## Proteins co-purifying with HA-tagged GRA35 from human foreskin fibroblasts infected with Toxoplasma gondii

Toxoplasma gondii lives inside host cells within a parasitophorous vacuole and secretes dense granule (GRA) proteins, several of which insert into the vacuole membrane facing the host cytoplasm. GRA35 is one such membrane-associated effector. Human foreskin fibroblasts were infected for 24 hours with parasites expressing HA-tagged GRA35 or with untagged parasites, and detergent lysates were purified on anti-HA beads to compare which host and parasite proteins co-purify. The host ESCRT machinery, which buds and severs membranes, is a candidate partner of effectors at the vacuole membrane.

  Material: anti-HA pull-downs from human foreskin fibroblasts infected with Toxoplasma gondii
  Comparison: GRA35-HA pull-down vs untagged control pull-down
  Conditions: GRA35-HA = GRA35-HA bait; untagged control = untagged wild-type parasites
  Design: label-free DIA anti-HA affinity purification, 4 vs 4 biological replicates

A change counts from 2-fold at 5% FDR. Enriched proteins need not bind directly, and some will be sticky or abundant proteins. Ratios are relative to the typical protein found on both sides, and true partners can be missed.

Of 951 proteins tested, 87 were enriched.

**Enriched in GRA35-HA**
  TGRH88_045940, Transmembrane protein [A0A7J6K0G5] from Toxoplasma gondii  290-fold
  TGRH88_003600, Dense granule protein GRA8 [Q9U4T9] from Toxoplasma gondii  49-fold
  KPNB1, Importin subunit beta-1 [Q14974] from Homo sapiens  44-fold
  TGRH88_081140, Putative MAG1 [A0A7J6K699] from Toxoplasma gondii  43-fold
  PDCD6, Programmed cell death protein 6 [O75340] from Homo sapiens  41-fold
  TGRH88_013490, Dense granule protein GRA12 [A0A7J6KD16] from Toxoplasma gondii  40-fold
  VPS37A, Vacuolar protein sorting-associated protein 37A [Q8NEZ2] from Homo sapiens  28-fold
  TSG101, Tumor susceptibility gene 101 protein [Q99816] from Homo sapiens  27-fold
  TGRH88_050290, Dense granule protein GRA4 [A0A7J6JWP4] from Toxoplasma gondii  27-fold
  TGRH88_015150, Transmembrane protein [A0A7J6KDE7] from Toxoplasma gondii  26-fold
  TGRH88_010360, Transmembrane protein [A0A7J6KA82] from Toxoplasma gondii  23-fold
  TGRH88_073840, Rhoptry neck protein RON4 [A0A7J6K3N7] from Toxoplasma gondii  23-fold
  IPO7, Importin-7 [O95373] from Homo sapiens  19-fold
  TGRH88_038110, CRAL/TRIO domain protein [A0A7J6K8P0] from Toxoplasma gondii  19-fold
  TGRH88_000180, Transmembrane protein [A0A7J6KG80] from Toxoplasma gondii  18-fold
  GRA7, Granule antigen [A0SIX7] from Toxoplasma gondii  16-fold
  PDCD6IP, Programmed cell death 6-interacting protein [Q8WUM4] from Homo sapiens  15-fold
  TNPO1, Transportin-1 [Q92973] from Homo sapiens  12-fold
  TGRH88_034780, Transmembrane protein [A0A7J6K7R4] from Toxoplasma gondii  11-fold
  TGRH88_066180, GDA1/CD39 (Nucleoside phosphatase) family protein [A0A7J6JW95] from Toxoplasma gondii  11-fold
  TGRH88_057470, Transmembrane protein [A0A7J6JTR0] from Toxoplasma gondii  10-fold
  CHMP4B, Charged multivesicular body protein 4b [Q9H444] from Homo sapiens  10-fold
  TGRH88_081050, protein-serine/threonine phosphatase [A0A7J6K634] from Toxoplasma gondii  9.6-fold
  IPO9, Importin-9 [Q96P70] from Homo sapiens  9.5-fold
  VPS28, Vacuolar protein sorting-associated protein 28 homolog [Q9UK41] from Homo sapiens  9.4-fold
  ITCH, E3 ubiquitin-protein ligase Itchy homolog [Q96J02] from Homo sapiens  8.3-fold
  CHMP2A, Charged multivesicular body protein 2a [O43633] from Homo sapiens  8.2-fold
  B10, B10 protein, 40 kDa protein [O44027] from Toxoplasma gondii  7.7-fold
  TGRH88_023560, Transmembrane protein [A0A7J6KA14] from Toxoplasma gondii  7.6-fold
  TGRH88_005960, Dense granule protein GRA12 [A0A7J6KFB7] from Toxoplasma gondii  7.2-fold
  TGRH88_047510, Inner membrane complex protein IMC2A [A0A7J6K072] from Toxoplasma gondii  6.3-fold
  ANKRD13A, Ankyrin repeat domain-containing protein 13A [Q8IZ07] from Homo sapiens  6-fold
  TGRH88_057260, Rhoptry neck protein RON2 [A0A7J6JTJ9] from Toxoplasma gondii  5.6-fold
  GRA3, Dense granule protein 3 [I7BEN0] from Toxoplasma gondii  5.4-fold
  TGRH88_071140, Transmembrane protein [A0A7J6K2Z6] from Toxoplasma gondii  4.9-fold
  UBR4, E3 ubiquitin-protein ligase UBR4 [Q5T4S7] from Homo sapiens  4.9-fold
  TGRH88_074190, Calcium-binding protein TgpCaBP [A0A7J6K452] from Toxoplasma gondii  4.8-fold
  TGRH88_052590, Transmembrane protein [A0A7J6JXA4] from Toxoplasma gondii  4.7-fold
  TGRH88_050950, Rhoptry neck protein RON5 [A0A7J6JVV9] from Toxoplasma gondii  4.7-fold
  FAF2, FAS-associated factor 2 [Q96CS3] from Homo sapiens  4.7-fold
  TGRH88_061530, Transmembrane protein [A0A7J6JTS3] from Toxoplasma gondii  4.6-fold
  TGRH88_000140, Putative transmembrane protein [A0A7J6KEI3] from Toxoplasma gondii  4.5-fold
  TGRH88_028540, Nuclear transport factor 2 (Ntf2) domain-containing protein [A0A7J6K7Z9] from Toxoplasma gondii  4.2-fold
  TGRH88_040910, Transmembrane protein [A0A7J6K0W6] from Toxoplasma gondii  4.2-fold
  RRP1, Ribosomal RNA processing protein 1 homolog A [P56182] from Homo sapiens  4-fold
  TGRH88_052790, Transmembrane protein [A0A7J6JXC3] from Toxoplasma gondii  3.8-fold
  TGRH88_038710, Dense granule protein GRA6 [A0A7J6K081] from Toxoplasma gondii  3.8-fold
  IPO5, Importin-5 [O00410] from Homo sapiens  3.6-fold
  DNAJB6, DnaJ homolog subfamily B member 6 [O75190] from Homo sapiens  3.6-fold
  TGRH88_049510, Rhoptry neck protein RON1 [A0A7J6JWU4] from Toxoplasma gondii  3.6-fold
  TGRH88_007680, Kelch motif protein [A0A7J6KBX9] from Toxoplasma gondii  3.4-fold
  EIF2B3, Translation initiation factor eIF2B subunit gamma [Q9NR50] from Homo sapiens  3.2-fold
  CSE1L, Exportin-2 [P55060] from Homo sapiens  3.1-fold
  TGRH88_059610, Transmembrane protein [A0A7J6JU46] from Toxoplasma gondii  3.1-fold
  PRKDC, DNA-dependent protein kinase catalytic subunit [P78527] from Homo sapiens  2.9-fold
  RCN2, Reticulocalbin-2 [Q14257] from Homo sapiens  2.9-fold
  MAGED1, Melanoma-associated antigen D1 [Q9Y5V3] from Homo sapiens  2.8-fold
  TGRH88_068790, Rhoptry kinase family protein ROP39 [A0A7J6K2L2] from Toxoplasma gondii  2.8-fold
  CKAP4, Cytoskeleton-associated protein 4 [Q07065] from Homo sapiens  2.7-fold
  SGPL1, Sphingosine-1-phosphate lyase 1 [O95470] from Homo sapiens  2.6-fold
  ATP2A2, Sarcoplasmic/endoplasmic reticulum calcium ATPase 2 [P16615] from Homo sapiens  2.2-fold
  MIC3, Micronemal protein 3 [A0A7J6KDB0] from Toxoplasma gondii  2-fold
  BZW2, eIF5-mimic protein 1 [Q9Y6E2] from Homo sapiens  2-fold

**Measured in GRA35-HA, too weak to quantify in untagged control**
  TGRH88_041070, Transmembrane protein [A0A7J6K0R9]  4/4 replicates
  TGRH88_055880, Transmembrane protein [A0A7J6JZU8]  4/4 replicates
  TGRH88_071620, Transmembrane protein [A0A7J6K3W3]  4/4 replicates
  TGRH88_071630, Transmembrane protein [A0A7J6K1Q5]  4/4 replicates
  TGRH88_083200, Transmembrane protein [A0A7J6K6V1]  4/4 replicates
  TGRH88_044880, Transmembrane protein [A0A7J6K1S7]  4/4 replicates
  VPS37C, Vacuolar protein sorting-associated protein 37C [A5D8V6] from Homo sapiens  4/4 replicates
  TGRH88_062020, Transmembrane protein [A0A7J6JUX2]  4/4 replicates
  EIF2B5, Translation initiation factor eIF2B subunit epsilon [Q13144] from Homo sapiens  4/4 replicates
  TGRH88_040720, Transmembrane protein [A0A7J6JZ92]  4/4 replicates
  UMAD1, UBAP1-MVB12-associated (UMA)-domain containing protein 1 [C9J7I0] from Homo sapiens  4/4 replicates
  TGRH88_017600, Rhoptry neck protein 8 [B7UDF2]  4/4 replicates
  TGRH88_075100, Transmembrane protein [A0A7J6K4E5]  4/4 replicates
  TGRH88_067440, Transmembrane protein [A0A7J6K369]  4/4 replicates
  TGRH88_015630, Transmembrane protein [A0A7J6KD57]  4/4 replicates
  TGRH88_048660, Transmembrane protein [A0A7J6JV76]  4/4 replicates
  TGRH88_040070, Transmembrane protein [A0A7J6K0C7]  4/4 replicates
  TGRH88_034810, Transmembrane protein [A0A7J6K5L8]  4/4 replicates
  TGRH88_041050, Transmembrane protein [A0A7J6K096]  4/4 replicates
  TGRH88_063740, Microtubule-binding protein [A0A7J6JUA3]  4/4 replicates
  TGRH88_011480, Transmembrane protein [A0A7J6KB65]  4/4 replicates
  TGRH88_036080, Transmembrane protein [A0A7J6K8E5]  4/4 replicates
  TGRH88_035730, Transmembrane protein [A0A7J6K5V0]  4/4 replicates
  TGRH88_081400, Thioredoxin domain-containing protein [A0A7J6K4D5]  4/4 replicates

Host ESCRT components stand out among the enriched proteins: the ESCRT-I subunits TSG101, VPS37A, VPS28 and VPS37C together with UMAD1, the ESCRT-associated ALIX (PDCD6IP) and ALG-2 (PDCD6), and the ESCRT-III proteins CHMP4B and CHMP2A. Alongside them are parasite dense granule and rhoptry neck proteins such as GRA4, GRA7, GRA8, GRA12, RON4 and RON1, plus host nuclear import receptors (importin beta-1, importin-7, importin-9, transportin-1). Because detergent lysates can co-purify other vacuole membrane components, many of these are likely indirect rather than direct binders of GRA35.